# Uncharacterized RNA-binding protein C4F6.14 (SPBC4F6.14) in Schizosaccharomyces pombe

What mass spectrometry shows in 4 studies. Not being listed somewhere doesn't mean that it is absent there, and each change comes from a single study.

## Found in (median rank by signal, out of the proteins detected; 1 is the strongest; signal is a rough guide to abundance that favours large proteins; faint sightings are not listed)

• cultured cells  #1400 of 3000 (2 studies, 1300 to 1500)

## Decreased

• thiamine (4 h, slp1 repression) vs 0 h, in fission yeast p41-nmt1:slp1 cells grown in EMM: 1.6× (n=4)
• thiamine (5 h, slp1 repression) vs 0 h, in fission yeast p41-nmt1:slp1 cells grown in EMM: 1.7× (n=4)
• phosphate-free medium for 4 h vs before starvation, in Schizosaccharomyces pombe whole-cell lysates: 1.5×
• phosphate-free medium for 8 h vs before starvation, in Schizosaccharomyces pombe whole-cell lysates: 2.1×
• phosphate-free medium for 12 h vs before starvation, in Schizosaccharomyces pombe whole-cell lysates: 2.4×
• phosphate-free medium for 24 h vs before starvation, in Schizosaccharomyces pombe whole-cell lysates: 2.6×

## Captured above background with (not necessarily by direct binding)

• Hap2-GFP pull-down vs untagged control, in anti-GFP pull-downs from fission yeast cells: quantified only in Hap2-GFP bait (n=3)